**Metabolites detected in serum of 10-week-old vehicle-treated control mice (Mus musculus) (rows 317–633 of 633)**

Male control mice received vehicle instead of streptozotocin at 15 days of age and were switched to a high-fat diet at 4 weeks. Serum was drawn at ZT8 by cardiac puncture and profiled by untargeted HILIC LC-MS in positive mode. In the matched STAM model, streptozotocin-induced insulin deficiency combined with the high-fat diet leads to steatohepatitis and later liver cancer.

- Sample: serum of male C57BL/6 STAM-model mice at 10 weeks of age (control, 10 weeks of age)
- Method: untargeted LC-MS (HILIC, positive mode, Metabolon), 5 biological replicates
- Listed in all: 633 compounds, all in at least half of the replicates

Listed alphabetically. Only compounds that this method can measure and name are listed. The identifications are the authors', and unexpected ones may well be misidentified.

- Imidazolelactic acid
- Imidazolepropionic acid
- Indole-3-carboxaldehyde
- Indole-3-carboxylic acid
- Indoleacetic acid
- Indoleacetylglycine
- Indoleacrylic acid
- Indolelactic acid
- Indolepropionic acid
- Indoxyl glucuronide
- Indoxyl sulfate
- Inosine
- Isocaproylglycine
- Isocitric acid
- Isocitric lactone
- Isoleucine
- Isoleucylhydroxyproline (tentative)
- Isovalerylglycine
- Itaconic acid
- Kynurenic acid
- Kynurenine
- Lactic acid
- Leucine
- Leucylhydroxyproline (tentative)
- Linoleic acid
- Linoleoyl ethanolamide
- LPC 16:0
- LPC 16:0 (tentative)
- LPC 16:1 (tentative)
- LPC 18:0
- LPC 18:1
- LPC 18:2
- LPC 18:3 (tentative)
- LPC 20:4 (tentative)
- LPC 24:0
- LPC P-16:0 (tentative)
- LPE 16:0
- LPE 18:0
- LPE 18:1
- LPE 18:2 (tentative)
- LPE 20:4 (tentative)
- LPE P-16:0 (tentative)
- LPE P-18:0 (tentative)
- LPE P-18:1 (tentative)
- LPG 16:0 (tentative)
- LPG 18:0
- LPG 18:2 (tentative)
- LPI 16:0
- LPI 18:0
- LPI 18:1
- LPI 18:2 (tentative)
- Lysine
- Lyxonic acid
- Maleic acid
- Malic acid
- Malonic acid
- Mannitol or Sorbitol
- Mannonic acid (tentative)
- Mannose
- Methionine
- Methionine sulfoxide
- Methylmalonic acid
- Methylphosphate
- Methylsuccinic acid
- Mevalonolactone
- MG 14:0
- MG 15:0
- MG 16:0
- MG 16:1 (tentative)
- MG 17:1 (tentative)
- MG 18:1
- MG 18:2
- MG 18:3
- MG 20:2
- MG 20:3
- MG 20:4
- MG 22:6
- MG 22:6 (tentative)
- myo-Inositol
- Myristic acid
- N,N-Dimethyl-Pro-Pro
- N-Acetyl-1-methylhistidine (tentative)
- N-Acetyl-2-aminoadipic acid
- N-Acetyl-3-methylhistidine (tentative)
- N-Acetyl-beta-alanine
- N-Acetylalanine
- N-Acetylarginine
- N-Acetylasparagine
- N-Acetylaspartic acid
- N-Acetylaspartylglutamic acid
- N-Acetylcitrulline
- N-Acetylglucosamine 6-phosphate
- N-Acetylglucosamine or N-Acetylgalactosamine
- N-Acetylglucosaminylasparagine
- N-Acetylglutamic acid
- N-Acetylglutamine
- N-Acetylglycine
- N-Acetylhistidine
- N-Acetylhomocitrulline
- N-Acetylisoleucine
- N-Acetylleucine
- N-Acetylmethionine
- N-Acetylmethionine sulfoxide
- N-Acetylneuraminic acid
- N-Acetylphenylalanine
- N-Acetylputrescine
- N-Acetylserine
- N-Acetyltaurine
- N-Acetylthreonine
- N-Acetyltryptophan
- N-Acetyltyrosine
- N-Acetylvaline
- N-alpha-Acetylornithine
- N-delta-Acetylornithine
- N-Formylmethionine
- N-Glycolylneuraminic acid
- N-Monomethylarginine
- N-Octanoylglycine
- N-Palmitoylglycine
- N-Palmitoyltaurine
- N-Stearoyltaurine
- N1-Methyl-2-pyridone-5-carboxamide
- N1-Methyl-4-pyridone-3-carboxamide
- N2,N2-Dimethylguanosine
- N2-Acetyllysine
- N4-Acetylcytidine
- N6,N6,N6-Trimethyllysine
- N6,N6-Dimethyllysine
- N6-Acetyllysine
- N6-Carbamoylthreonyladenosine
- N6-Carboxymethyllysine
- N6-Methyllysine
- N6-Succinyladenosine
- Nicotinamide
- Nicotinamide N-oxide
- Nicotinamide riboside
- Nonadecanoic acid
- Nonanoic acid
- O-Sulfotyrosine
- Octadecadienedioic acid (tentative)
- Octadecanedioic acid
- Octadecenedioic acid
- Oleic acid or Vaccenic acid
- Oleoyl ethanolamide
- Ophthalmic acid
- Ornithine
- Orotic acid
- Orotidine
- Oxalic acid
- Oxindole
- Oxindolylalanine
- p-Cresol sulfate
- Palmitic acid
- Palmitoleic acid
- Palmitoyl ethanolamide
- Pantetheine
- Pantoic acid
- Pantothenic acid
- PC 14:0/16:0
- PC 14:0/20:4 (tentative)
- PC 16:0/16:0
- PC 16:0/16:1 (tentative)
- PC 16:0/18:0
- PC 16:0/18:1
- PC 16:0/18:2
- PC 16:0/18:3 (tentative)
- PC 16:0/20:3 (tentative)
- PC 16:0/20:4
- PC 16:0/22:6
- PC 16:1/18:2 (tentative)
- PC 16:1/18:3 (tentative)
- PC 18:0/18:1
- PC 18:0/18:2 (tentative)
- PC 18:0/22:6
- PC 18:1/18:2 (tentative)
- PC 18:1/22:6 (tentative)
- PC 18:2/18:2
- PC 18:2/18:3 (tentative)
- PC 18:2/20:4 (tentative)
- PC P-16:0/16:0 (tentative)
- PC P-16:0/18:2 (tentative)
- PC P-16:0/20:4 (tentative)
- PE 16:0/18:1
- PE 16:0/18:2
- PE 16:0/20:4 (tentative)
- PE 16:0/22:6 (tentative)
- PE 18:0/18:1
- PE 18:0/18:2 (tentative)
- PE 18:0/20:4
- PE 18:0/22:6 (tentative)
- PE 18:1/18:2 (tentative)
- PE 18:1/20:4 (tentative)
- PE 18:1/22:6 (tentative)
- PE 18:2/20:4 (tentative)
- PE 18:2_18:2 (tentative)
- PE P-16:0/18:1 (tentative)
- PE P-16:0/20:4 (tentative)
- PE P-18:0/18:1
- PE P-18:0/18:2 (tentative)
- PE P-18:0/20:4 (tentative)
- Pentadecanoic acid
- Phenol sulfate
- Phenylacetylglycine
- Phenylacetyltaurine
- Phenylalanine
- Phenyllactic acid
- Phenylpyruvic acid
- Phosphate
- Phosphocholine
- Phosphoethanolamine
- PI 16:0/18:2
- PI 16:0/20:4 (tentative)
- PI 18:0/18:2
- PI 18:0/20:4
- PI 18:1/20:4 (tentative)
- Picolinic acid
- Pimeloylcarnitine or 3-Methyladipoylcarnitine
- Pipecolic acid
- Pro-Hyp-Pro
- Proline
- Prolylglycine
- Propionylglycine
- Pseudouridine
- Putrescine
- Pyridoxal
- Pyroglutamic acid
- Pyruvic acid
- Quinolinic acid
- Retinol
- Ribitol
- Riboflavin
- Ribonic acid
- Ribose
- Ribose 1-phosphate
- S-Adenosylhomocysteine
- S-Methylcysteine
- S-Sulfocysteine
- Salicylic acid
- Sarcosine
- Sebacic acid
- Sedoheptulose
- Sedoheptulose 7-phosphate
- Serine
- Serotonin
- SM 18:0;O2/16:0 (tentative)
- SM 18:0;O2/22:0 (tentative)
- SM 18:1;O2/18:0
- SM 18:1;O2/18:1 or SM 18:2;O2/18:0
- SM 18:1;O2/22:0 (tentative)
- SM 18:1;O2/22:1 or SM 18:2;O2/22:0 or SM 16:1;O2/24:1 (tentative)
- SM 18:1;O2/23:0 (tentative)
- SM 18:1;O2/24:0
- SM 18:1;O2/24:1 or SM 18:2;O2/24:0 (tentative)
- SM 18:2;O2/16:0 or SM 18:1;O2/16:1 (tentative)
- SM 18:2;O2/18:1 (tentative)
- SM 18:2;O2/23:1 (tentative)
- SM 18:2;O2/24:2 (tentative)
- SM 33:1;O2 (tentative)
- SM 34:1;O2
- SM 35:1;O2
- SM 36:0;O2 (tentative)
- SM 37:1;O2 (tentative)
- SM 38:2;O2 (tentative)
- SM 39:1;O2 (tentative)
- SM 39:2;O2 (tentative)
- SM 40:3;O2 (tentative)
- SM 41:2;O2 (tentative)
- SM 42:3;O2 (tentative)
- Spermidine
- Sphingadienine
- Sphinganine
- Sphinganine 1-phosphate
- Sphingosine
- Sphingosine 1-phosphate
- Stachydrine
- Stearic acid
- Stearoyl ethanolamide
- Suberic acid
- Succinic acid
- Succinoyltaurine
- Succinylcarnitine
- Sucrose
- Sulfate (tentative)
- Tartronic acid
- Taurine
- Taurochenodeoxycholic acid
- Taurocholic acid
- Taurodeoxycholic acid
- Taurohyodeoxycholic acid
- Tauromuricholic acid
- Tauroursodeoxycholic acid
- Tetradecanedioic acid
- Thiamine
- Thiamine monophosphate
- Thioproline
- Threonic acid
- Threonine
- Tiglylglycine
- trans-4-Hydroxyproline
- Tricarballylic acid
- Trigonelline
- Tryptophan
- Tyrosine
- Undecanoic acid
- Uracil
- Urea
- Uric acid
- Uridine
- Urocanic acid
- Ursocholic acid
- Ursodeoxycholic acid
- Valeric acid
- Valerylglycine
- Valine
- Xanthine
- Xanthosine
- Xanthurenic acid